Bos taurus Nurim (NRM)

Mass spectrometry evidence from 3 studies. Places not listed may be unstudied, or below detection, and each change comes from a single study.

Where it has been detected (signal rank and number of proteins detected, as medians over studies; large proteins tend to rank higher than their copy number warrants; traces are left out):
- cumulus cells | no. 1500 of 2100 (1 study)
- myoblasts | no. 2500 of 4800 (1 study)
- granulosa cells | no. 2800 of 4100 (1 study)

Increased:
- conventional differentiation medium vs undifferentiated myoblasts in myoblast medium [primary bovine myoblast lines derived from skeletal muscle and expanded in culture]: 1.5x (n=2)